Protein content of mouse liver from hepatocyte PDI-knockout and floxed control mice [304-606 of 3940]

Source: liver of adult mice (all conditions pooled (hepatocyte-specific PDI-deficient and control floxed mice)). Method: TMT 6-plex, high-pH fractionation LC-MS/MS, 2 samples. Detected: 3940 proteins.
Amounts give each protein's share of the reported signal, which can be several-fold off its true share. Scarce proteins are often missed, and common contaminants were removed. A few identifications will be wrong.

  Eif3b – Eukaryotic translation initiation factor 3 subunit B [Q8JZQ9]	0.071%
  Gpi – Glucose-6-phosphate isomerase [P06745]	0.071%
  Ddx5 – Probable ATP-dependent RNA helicase DDX5 [Q61656]	0.07%
  Ndufv1 – NADH dehydrogenase [ubiquinone] flavoprotein 1, mitochondrial [Q91YT0]	0.07%
  Cct2 – T-complex protein 1 subunit beta [P80314]	0.07%
  Ppa1 – Inorganic pyrophosphatase [Q9D819]	0.07%
  Abcb11 – Bile salt export pump [Q9QY30]	0.07%
  Abat – 4-aminobutyrate aminotransferase, mitochondrial [P61922]	0.07%
  Uqcrc1 – Cytochrome b-c1 complex subunit 1, mitochondrial [Q9CZ13]	0.07%
  Cyb5r3 – NADH-cytochrome b5 reductase 3 [Q9DCN2]	0.07%
  Park7 – Parkinson disease protein 7 homolog [Q99LX0]	0.069%
  Cryz – Quinone oxidoreductase [P47199]	0.069%
  Ces3a – Carboxylesterase 3A [Q63880]	0.069%
  Copb2 – Coatomer subunit beta' [O55029]	0.069%
  Uqcrc2 – Cytochrome b-c1 complex subunit 2, mitochondrial [Q9DB77]	0.069%
  Gk – Glycerol kinase [Q64516]	0.069%
  Ide – Insulin-degrading enzyme [Q9JHR7]	0.069%
  Acadm – Medium-chain specific acyl-CoA dehydrogenase, mitochondrial [P45952]	0.069%
  Vdac1 – Non-selective voltage-gated ion channel VDAC1 [Q60932]	0.068%
  Cyp27a1 – Sterol 26-hydroxylase, mitochondrial [Q9DBG1]	0.068%
  Gcdh – Glutaryl-CoA dehydrogenase, mitochondrial [Q60759]	0.068%
  Dbt – Lipoamide acyltransferase component of branched-chain alpha-keto acid dehydrogenase complex, mitochondrial [P53395]	0.068%
  Anxa5 – Annexin A5 [P48036]	0.068%
  Nars1 – Asparagine--tRNA ligase, cytoplasmic [Q8BP47]	0.068%
  Mvp – Major vault protein [Q9EQK5]	0.068%
  Slc25a3 – Solute carrier family 25 member 3 [Q8VEM8]	0.068%
  Sult1a1 – Sulfotransferase 1A1 [P52840]	0.067%
  Akr1a1 – Aldo-keto reductase family 1 member A1 [Q9JII6]	0.067%
  Sec23a – Protein transport protein Sec23A [Q01405]	0.067%
  Ctsb – Cathepsin B [P10605]	0.067%
  Cct7 – T-complex protein 1 subunit eta [P80313]	0.067%
  Psmd2 – 26S proteasome non-ATPase regulatory subunit 2 [Q8VDM4]	0.067%
  Actr3 – Actin-related protein 3 [Q99JY9]	0.067%
  Acadl – Long-chain specific acyl-CoA dehydrogenase, mitochondrial [P51174]	0.067%
  Lcp1 – Plastin-2 [Q61233]	0.066%
  Hnrnpd – Heterogeneous nuclear ribonucleoprotein D0 [Q60668]	0.066%
  Samhd1 – Deoxynucleoside triphosphate triphosphohydrolase SAMHD1 [Q60710]	0.066%
  Gne – Bifunctional UDP-N-acetylglucosamine 2-epimerase/N-acetylmannosamine kinase [Q91WG8]	0.066%
  Hba – Hemoglobin subunit alpha [P01942]	0.066%
  Cs – Citrate synthase, mitochondrial [Q9CZU6]	0.066%
  Cpt1a – Carnitine O-palmitoyltransferase 1, liver isoform [P97742]	0.066%
  Ces2e – Pyrethroid hydrolase Ces2e [Q8BK48]	0.066%
  Sod2 – Superoxide dismutase [Mn], mitochondrial [P09671]	0.066%
  Sec14l2 – SEC14-like protein 2 [Q99J08]	0.065%
  Psmc2 – 26S proteasome regulatory subunit 7 [P46471]	0.065%
  Tpt1 – Translationally-controlled tumor protein [P63028]	0.065%
  Gstm2 – Glutathione S-transferase Mu 2 [P15626]	0.065%
  Nit2 – Omega-amidase NIT2 [Q9JHW2]	0.065%
  Dnpep – Aspartyl aminopeptidase [Q9Z2W0]	0.064%
  Nme2 – Nucleoside diphosphate kinase B [Q01768]	0.064%
  Gldc – Glycine dehydrogenase (decarboxylating), mitochondrial [Q91W43]	0.064%
  Ddb1 – DNA damage-binding protein 1 [Q3U1J4]	0.064%
  Aars1 – Alanine--tRNA ligase, cytoplasmic [Q8BGQ7]	0.064%
  Dlat – Dihydrolipoyllysine-residue acetyltransferase component of pyruvate dehydrogenase complex, mitochondrial [Q8BMF4]	0.064%
  Gcn1 – Stalled ribosome sensor GCN1 [E9PVA8]	0.064%
  Timm44 – Mitochondrial import inner membrane translocase subunit TIM44 [O35857]	0.063%
  Suclg1 – Succinate--CoA ligase [ADP/GDP-forming] subunit alpha, mitochondrial [Q9WUM5]	0.063%
  Hspe1 – 10 kDa heat shock protein, mitochondrial [Q64433]	0.063%
  Cbr1 – Carbonyl reductase [NADPH] 1 [P48758]	0.063%
  Rplp0 – Large ribosomal subunit protein uL10 [P14869]	0.063%
  Cfl1 – Cofilin-1 [P18760]	0.062%
  A1cf – APOBEC1 complementation factor [Q5YD48]	0.062%
  Ctnnb1 – Catenin beta-1 [Q02248]	0.062%
  Opa1 – Dynamin-like GTPase OPA1, mitochondrial [P58281]	0.062%
  Hibadh – 3-hydroxyisobutyrate dehydrogenase, mitochondrial [Q99L13]	0.062%
  Lima1 – LIM domain and actin-binding protein 1 [Q9ERG0]	0.062%
  Gstt3 – Glutathione S-transferase theta-3 [Q99L20]	0.062%
  Cluh – Clustered mitochondria protein homolog [Q5SW19]	0.062%
  Comt – Catechol O-methyltransferase [O88587]	0.062%
  Cndp2 – Cytosolic non-specific dipeptidase [Q9D1A2]	0.062%
  Eppk1 – Epiplakin [Q8R0W0]	0.061%
  Slc25a15 – Mitochondrial ornithine transporter 1 [Q9WVD5]	0.061%
  Pecr – Peroxisomal trans-2-enoyl-CoA reductase [Q99MZ7]	0.061%
  Dhx9 – ATP-dependent RNA helicase A [O70133]	0.061%
  Hmgcl – Hydroxymethylglutaryl-CoA lyase, mitochondrial [P38060]	0.061%
  Fmo1 – Flavin-containing monooxygenase 1 [P50285]	0.061%
  Syncrip – Heterogeneous nuclear ribonucleoprotein Q [Q7TMK9]	0.061%
  Cap1 – Adenylyl cyclase-associated protein 1 [P40124]	0.061%
  Bckdha – 2-oxoisovalerate dehydrogenase subunit alpha, mitochondrial [P50136]	0.061%
  Bdh1 – D-beta-hydroxybutyrate dehydrogenase, mitochondrial [Q80XN0]	0.061%
  Rtcb – RNA-splicing ligase RtcB homolog [Q99LF4]	0.06%
  Caprin1 – Caprin-1 [Q60865]	0.06%
  Ugt2b17 – UDP-glucuronosyltransferase 2B17 [P17717]	0.06%
  Plg – Plasminogen [P20918]	0.06%
  Pkm – Pyruvate kinase PKM [P52480]	0.06%
  Lta4h – Leukotriene A-4 hydrolase [P24527]	0.06%
  Psma4 – Proteasome subunit alpha type-4 [Q9R1P0]	0.06%
  Ppib – Peptidyl-prolyl cis-trans isomerase B [P24369]	0.06%
  Sar1b – Small COPII coat GTPase SAR1B [Q9CQC9]	0.06%
  Flna – Filamin-A [Q8BTM8]	0.06%
  Tpr – Nucleoprotein TPR [F6ZDS4]	0.06%
  Cyp2d10 – Cytochrome P450 2D10 [P24456]	0.06%
  Tjp1 – Tight junction protein 1 [P39447]	0.06%
  Actn1 – Alpha-actinin-1 [Q7TPR4]	0.06%
  Atic – Bifunctional purine biosynthesis protein ATIC [Q9CWJ9]	0.06%
  Hsph1 – Heat shock protein 105 kDa [Q61699]	0.059%
  Glod4 – Glyoxalase domain-containing protein 4 [Q9CPV4]	0.059%
  Atp11c – Phospholipid-transporting ATPase 11C [Q9QZW0]	0.059%
  Cobll1 – Cordon-bleu protein-like 1 [Q3UMF0]	0.059%
  Gfm1 – Elongation factor G, mitochondrial [Q8K0D5]	0.059%
  Msn – Moesin [P26041]	0.059%
  Pdia6 – Protein disulfide-isomerase A6 [Q922R8]	0.059%
  Fkbp4 – Peptidyl-prolyl cis-trans isomerase FKBP4 [P30416]	0.059%
  Phb1 – Prohibitin 1 [P67778]	0.059%
  Eef1g – Elongation factor 1-gamma [Q9D8N0]	0.059%
  Copb1 – Coatomer subunit beta [Q9JIF7]	0.059%
  Msra – Mitochondrial peptide methionine sulfoxide reductase [Q9D6Y7]	0.058%
  Uqcrb – Cytochrome b-c1 complex subunit 7 [Q9D855]	0.058%
  Acox2 – Peroxisomal acyl-coenzyme A oxidase 2 [Q9QXD1]	0.058%
  Ugdh – UDP-glucose 6-dehydrogenase [O70475]	0.058%
  Fmo3 – Flavin-containing monooxygenase 3 [P97501]	0.058%
  Q91V76 – Ester hydrolase C11orf54 homolog	0.058%
  Cyb5a – Cytochrome b5 [P56395]	0.058%
  Ran – GTP-binding nuclear protein Ran [P62827]	0.058%
  Fech – Ferrochelatase, mitochondrial [P22315]	0.058%
  Psmc6 – 26S proteasome regulatory subunit 10B [P62334]	0.058%
  Ndufs2 – NADH dehydrogenase [ubiquinone] iron-sulfur protein 2, mitochondrial [Q91WD5]	0.057%
  Hp – Haptoglobin [Q61646]	0.057%
  Vdac2 – Non-selective voltage-gated ion channel VDAC2 [Q60930]	0.057%
  Pbld2 – Phenazine biosynthesis-like domain-containing protein 2 [Q9CXN7]	0.057%
  Kpnb1 – Importin subunit beta-1 [P70168]	0.057%
  Hmgcs1 – Hydroxymethylglutaryl-CoA synthase, cytoplasmic [Q8JZK9]	0.057%
  Dpp4 – Dipeptidyl peptidase 4 [P28843]	0.057%
  Eci2 – Enoyl-CoA delta isomerase 2 [Q9WUR2]	0.057%
  Parp9 – Protein mono-ADP-ribosyltransferase PARP9 [Q8CAS9]	0.056%
  Qprt – Nicotinate-nucleotide pyrophosphorylase [carboxylating] [Q91X91]	0.056%
  H2-K1 – H-2 class I histocompatibility antigen, K-B alpha chain [P01901]	0.056%
  Cyp4a14 – Cytochrome P450 4A14 [O35728]	0.056%
  Phb2 – Prohibitin-2 [O35129]	0.056%
  Egfr – Epidermal growth factor receptor [Q01279]	0.056%
  Cth – Cystathionine gamma-lyase [Q8VCN5]	0.056%
  Lars1 – Leucine--tRNA ligase, cytoplasmic [Q8BMJ2]	0.056%
  Nomo1 – BOS complex subunit NOMO1 [Q6GQT9]	0.056%
  Cct6a – T-complex protein 1 subunit zeta [P80317]	0.056%
  Ephx1 – Epoxide hydrolase 1 [Q9D379]	0.056%
  Faah – Fatty-acid amide hydrolase 1 [O08914]	0.056%
  Tubb2a/Tubb2b – Tubulin beta-2A chain [Q7TMM9]	0.056%
  Cox5a – Cytochrome c oxidase subunit 5A, mitochondrial [P12787]	0.056%
  Txndc5 – Thioredoxin domain-containing protein 5 [Q91W90]	0.056%
  Uso1 – General vesicular transport factor p115 [Q9Z1Z0]	0.055%
  Mogs – Mannosyl-oligosaccharide glucosidase [Q80UM7]	0.055%
  Ddx1 – ATP-dependent RNA helicase DDX1 [Q91VR5]	0.055%
  Slc25a20 – Mitochondrial carnitine/acylcarnitine carrier protein [Q9Z2Z6]	0.055%
  Atp5pf – ATP synthase peripheral stalk subunit F6, mitochondrial [P97450]	0.055%
  Cct5 – T-complex protein 1 subunit epsilon [P80316]	0.055%
  Clpx – ATP-dependent clpX-like chaperone, mitochondrial [Q9JHS4]	0.055%
  Lmnb2 – Lamin-B2 [P21619]	0.055%
  Acad11 – Acyl-CoA dehydrogenase family member 11 [Q80XL6]	0.054%
  Ubr4 – E3 ubiquitin-protein ligase UBR4 [A2AN08]	0.054%
  Akr1d1 – Aldo-keto reductase family 1 member D1 [Q8VCX1]	0.054%
  Cct4 – T-complex protein 1 subunit delta [P80315]	0.054%
  Rps3a – Small ribosomal subunit protein eS1 [P97351]	0.054%
  Fabp5 – Fatty acid-binding protein 5 [Q05816]	0.054%
  Amdhd1 – Probable imidazolonepropionase [Q9DBA8]	0.054%
  Gls2 – Glutaminase liver isoform, mitochondrial [Q571F8]	0.054%
  Tpp2 – Tripeptidyl-peptidase 2 [Q64514]	0.054%
  Copg1 – Coatomer subunit gamma-1 [Q9QZE5]	0.054%
  Mtarc1 – Mitochondrial amidoxime-reducing component 1 [Q9CW42]	0.054%
  Mccc2 – Methylcrotonoyl-CoA carboxylase beta chain, mitochondrial [Q3ULD5]	0.054%
  Spr – Sepiapterin reductase [Q64105]	0.053%
  Rab1a – Ras-related protein Rab-1A [P62821]	0.053%
  Myo1b – Unconventional myosin-Ib [P46735]	0.053%
  Ugt2a3 – UDP-glucuronosyltransferase 2A3 [Q8BWQ1]	0.053%
  Ndufv2 – NADH dehydrogenase [ubiquinone] flavoprotein 2, mitochondrial [Q9D6J6]	0.053%
  Cand1 – Cullin-associated NEDD8-dissociated protein 1 [Q6ZQ38]	0.053%
  Ttc38 – Tetratricopeptide repeat protein 38 [A3KMP2]	0.053%
  Psap – Prosaposin [Q61207]	0.053%
  Hnrnpm – Heterogeneous nuclear ribonucleoprotein M [Q9D0E1]	0.053%
  Wdr1 – WD repeat-containing protein 1 [O88342]	0.053%
  Pdzk1 – Na(+)/H(+) exchange regulatory cofactor NHE-RF3 [Q9JIL4]	0.053%
  Myl6 – Myosin light polypeptide 6 [Q60605]	0.053%
  Cgn – Cingulin [P59242]	0.053%
  Cyp51a1 – Lanosterol 14-alpha demethylase [Q8K0C4]	0.052%
  Acadsb – Short/branched chain specific acyl-CoA dehydrogenase, mitochondrial [Q9DBL1]	0.052%
  Cox4i1 – Cytochrome c oxidase subunit 4 isoform 1, mitochondrial [P19783]	0.052%
  Pfn1 – Profilin-1 [P62962]	0.052%
  Hpx – Hemopexin [Q91X72]	0.052%
  Ces2a – Pyrethroid hydrolase Ces2a [Q8QZR3]	0.052%
  Apoe – Apolipoprotein E [P08226]	0.051%
  Psma6 – Proteasome subunit alpha type-6 [Q9QUM9]	0.051%
  Hspa1b/Hspa1a – Heat shock 70 kDa protein 1B [P17879]	0.051%
  Pter – N-acetyltaurine hydrolase [Q60866]	0.051%
  Sec14l4 – SEC14-like protein 4 [Q8R0F9]	0.051%
  Grn – Progranulin [P28798]	0.051%
  Sdhb – Succinate dehydrogenase [ubiquinone] iron-sulfur subunit, mitochondrial [Q9CQA3]	0.051%
  Ranbp2 – E3 SUMO-protein ligase RanBP2 [Q9ERU9]	0.051%
  Rps10 – Small ribosomal subunit protein eS10 [P63325]	0.051%
  Suox – Sulfite oxidase, mitochondrial [Q8R086]	0.051%
  Rab7a – Ras-related protein Rab-7a [P51150]	0.051%
  Bckdhb – 2-oxoisovalerate dehydrogenase subunit beta, mitochondrial [Q6P3A8]	0.051%
  Ndrg2 – Protein NDRG2 [Q9QYG0]	0.051%
  Gnmt – Glycine N-methyltransferase [Q9QXF8]	0.05%
  Farsb – Phenylalanine--tRNA ligase beta subunit [Q9WUA2]	0.05%
  Cpox – Oxygen-dependent coproporphyrinogen-III oxidase, mitochondrial [P36552]	0.05%
  Nsf – Vesicle-fusing ATPase [P46460]	0.05%
  Prkar2a – cAMP-dependent protein kinase type II-alpha regulatory subunit [P12367]	0.05%
  Akr7a2 – Aflatoxin B1 aldehyde reductase member 2 [Q8CG76]	0.05%
  Ctnna1 – Catenin alpha-1 [P26231]	0.05%
  Aldoa – Fructose-bisphosphate aldolase A [P05064]	0.05%
  Npm1 – Nucleophosmin [Q61937]	0.05%
  Anpep – Aminopeptidase N [P97449]	0.05%
  Hagh – Hydroxyacylglutathione hydrolase, mitochondrial [Q99KB8]	0.05%
  Rpl3 – Large ribosomal subunit protein uL3 [P27659]	0.05%
  Pon1 – Serum paraoxonase/arylesterase 1 [P52430]	0.05%
  Cox6c – Cytochrome c oxidase subunit 6C [Q9CPQ1]	0.05%
  Pitrm1 – Presequence protease, mitochondrial [Q8K411]	0.05%
  Acy1 – Aminoacylase-1 [Q99JW2]	0.05%
  Ndufa7 – NADH dehydrogenase [ubiquinone] 1 alpha subcomplex subunit 7 [Q9Z1P6]	0.05%
  Sec22b – Vesicle-trafficking protein SEC22b [O08547]	0.05%
  Gstt1 – Glutathione S-transferase theta-1 [Q64471]	0.05%
  Dhrs1 – Dehydrogenase/reductase SDR family member 1 [Q99L04]	0.05%
  Rbmxl1 – RNA binding motif protein, X-linked-like-1 [Q91VM5]	0.05%
  Coq9 – Ubiquinone biosynthesis protein COQ9, mitochondrial [Q8K1Z0]	0.049%
  Nucb1 – Nucleobindin-1 [Q02819]	0.049%
  Aldh1a7 – Aldehyde dehydrogenase, cytosolic 1 [O35945]	0.049%
  Gdi1 – Rab GDP dissociation inhibitor alpha [P50396]	0.049%
  Mars1 – Methionine--tRNA ligase, cytoplasmic [Q68FL6]	0.049%
  Csde1 – Cold shock domain-containing protein E1 [Q91W50]	0.049%
  Ctsh – Pro-cathepsin H [P49935]	0.049%
  Ndufs4 – NADH dehydrogenase [ubiquinone] iron-sulfur protein 4, mitochondrial [Q9CXZ1]	0.049%
  Idi1 – Isopentenyl-diphosphate Delta-isomerase 1 [P58044]	0.049%
  Acad8 – Isobutyryl-CoA dehydrogenase, mitochondrial [Q9D7B6]	0.049%
  Birc6 – Dual E2 ubiquitin-conjugating enzyme/E3 ubiquitin-protein ligase BIRC6 [O88738]	0.049%
  Ap3b1 – AP-3 complex subunit beta-1 [Q9Z1T1]	0.049%
  Rps4x – Small ribosomal subunit protein eS4 [P62702]	0.049%
  Eif5 – Eukaryotic translation initiation factor 5 [P59325]	0.049%
  Fggy – FGGY carbohydrate kinase domain-containing protein [A2AJL3]	0.048%
  Mrc1 – Macrophage mannose receptor 1 [Q61830]	0.048%
  Pdlim5 – PDZ and LIM domain protein 5 [Q8CI51]	0.048%
  Nipsnap1 – Protein NipSnap homolog 1 [O55125]	0.048%
  Prodh2 – Hydroxyproline dehydrogenase [Q8VCZ9]	0.048%
  Anxa4 – Annexin A4 [P97429]	0.048%
  Glo1 – Lactoylglutathione lyase [Q9CPU0]	0.048%
  Ldhd – Probable D-lactate dehydrogenase, mitochondrial [Q7TNG8]	0.048%
  Acta1/Actc1/Actg2/… – Actin, alpha skeletal muscle [P68134]	0.048%
  Ndufab1 – Acyl carrier protein, mitochondrial [Q9CR21]	0.048%
  Cmbl – Carboxymethylenebutenolidase homolog [Q8R1G2]	0.048%
  Calm1 – Calmodulin [P62204]	0.048%
  Cycs – Cytochrome c, somatic [P62897]	0.048%
  Hsd17b12 – Very-long-chain 3-oxoacyl-CoA reductase [O70503]	0.048%
  Map4 – Microtubule-associated protein 4 [P27546]	0.048%
  Ctnnd1 – Catenin delta-1 [P30999]	0.048%
  Ndufb10 – NADH dehydrogenase [ubiquinone] 1 beta subcomplex subunit 10 [Q9DCS9]	0.047%
  Mia2 – Melanoma inhibitory activity protein 2 [Q91ZV0]	0.047%
  Chdh – Choline dehydrogenase, mitochondrial [Q8BJ64]	0.047%
  Arhgdia – Rho GDP-dissociation inhibitor 1 [Q99PT1]	0.047%
  Eefsec – Selenocysteine-specific elongation factor [Q9JHW4]	0.047%
  Matr3 – Matrin-3 [Q8K310]	0.047%
  Cox5b – Cytochrome c oxidase subunit 5B, mitochondrial [P19536]	0.047%
  Ddt – D-dopachrome decarboxylase [O35215]	0.047%
  Dhx15 – ATP-dependent RNA helicase DHX15 [O35286]	0.047%
  Dnajc3 – DnaJ homolog subfamily C member 3 [Q91YW3]	0.047%
  Gnb2 – Guanine nucleotide-binding protein G(I)/G(S)/G(T) subunit beta-2 [P62880]	0.047%
  Khsrp – Far upstream element-binding protein 2 [Q3U0V1]	0.047%
  Crot – Peroxisomal carnitine O-octanoyltransferase [Q9DC50]	0.047%
  Acads – Short-chain specific acyl-CoA dehydrogenase, mitochondrial [Q07417]	0.047%
  Abcb4 – Phosphatidylcholine translocator ABCB4 [P21440]	0.046%
  Iars2 – Isoleucine--tRNA ligase, mitochondrial [Q8BIJ6]	0.046%
  Fdps – Farnesyl pyrophosphate synthase [Q920E5]	0.046%
  Txnl1 – Thioredoxin-like protein 1 [Q8CDN6]	0.046%
  Amacr – Alpha-methylacyl-CoA racemase [O09174]	0.046%
  Man2a1 – Alpha-mannosidase 2 [P27046]	0.046%
  Psma5 – Proteasome subunit alpha type-5 [Q9Z2U1]	0.046%
  Picalm – Phosphatidylinositol-binding clathrin assembly protein [Q7M6Y3]	0.046%
  Slc25a10 – Mitochondrial dicarboxylate carrier [Q9QZD8]	0.046%
  Psmd11 – 26S proteasome non-ATPase regulatory subunit 11 [Q8BG32]	0.046%
  Pgd – 6-phosphogluconate dehydrogenase, decarboxylating [Q9DCD0]	0.046%
  Kars1 – Lysine--tRNA ligase [Q99MN1]	0.046%
  Grhpr – Glyoxylate reductase/hydroxypyruvate reductase [Q91Z53]	0.046%
  Ces1c – Carboxylesterase 1C [P23953]	0.045%
  Rps19 – Small ribosomal subunit protein eS19 [Q9CZX8]	0.045%
  Psmd6 – 26S proteasome non-ATPase regulatory subunit 6 [Q99JI4]	0.045%
  Eif5a/Eif5a2 – Eukaryotic translation initiation factor 5A-1 [P63242]	0.045%
  Itgb1 – Integrin beta-1 [P09055]	0.045%
  Bpnt1 – 3'(2'),5'-bisphosphate nucleotidase 1 [Q9Z0S1]	0.045%
  H2-D1 – H-2 class I histocompatibility antigen, D-B alpha chain [P01899]	0.045%
  Rmdn3 – Regulator of microtubule dynamics protein 3 [Q3UJU9]	0.045%
  Des – Desmin [P31001]	0.045%
  Psme1 – Proteasome activator complex subunit 1 [P97371]	0.045%
  Hnrnpl – Heterogeneous nuclear ribonucleoprotein L [Q8R081]	0.045%
  Hao1 – 2-Hydroxyacid oxidase 1 [Q9WU19]	0.045%
  Mybbp1a – Myb-binding protein 1A [Q7TPV4]	0.045%
  Pdha1 – Pyruvate dehydrogenase E1 component subunit alpha, somatic form, mitochondrial [P35486]	0.045%
  Cyp2c54 – Cytochrome P450 2C54 [Q6XVG2]	0.044%
  Psma7 – Proteasome subunit alpha type-7 [Q9Z2U0]	0.044%
  Slc27a5 – Long-chain fatty acid transport protein 5 [Q4LDG0]	0.044%
  Eif2s1 – Eukaryotic translation initiation factor 2 subunit 1 [Q6ZWX6]	0.044%
  Ethe1 – Persulfide dioxygenase ETHE1, mitochondrial [Q9DCM0]	0.044%
  Pdlim1 – PDZ and LIM domain protein 1 [O70400]	0.044%
  Cmpk1 – UMP-CMP kinase [Q9DBP5]	0.044%
  Txn – Thioredoxin [P10639]	0.044%
  Decr1 – 2,4-dienoyl-CoA reductase [(3E)-enoyl-CoA-producing], mitochondrial [Q9CQ62]	0.044%
  Pnpt1 – Polyribonucleotide nucleotidyltransferase 1, mitochondrial [Q8K1R3]	0.044%
  Acsm5 – Acyl-coenzyme A synthetase ACSM5, mitochondrial [Q8BGA8]	0.044%
  Ehd1 – EH domain-containing protein 1 [Q9WVK4]	0.044%
  Rps2 – Small ribosomal subunit protein uS5 [P25444]	0.044%
  Nono – Non-POU domain-containing octamer-binding protein [Q99K48]	0.044%
  Abcc2 – ATP-binding cassette sub-family C member 2 [Q8VI47]	0.044%
  Acot1 – Acyl-coenzyme A thioesterase 1 [O55137]	0.044%
  Acat2 – Acetyl-CoA acetyltransferase, cytosolic [Q8CAY6]	0.044%
  Gatd3 – Glutamine amidotransferase-like class 1 domain-containing protein 3, mitochondrial [Q9D172]	0.043%
  Prep – Prolyl endopeptidase [Q9QUR6]	0.043%
  Ppid – Peptidyl-prolyl cis-trans isomerase D [Q9CR16]	0.043%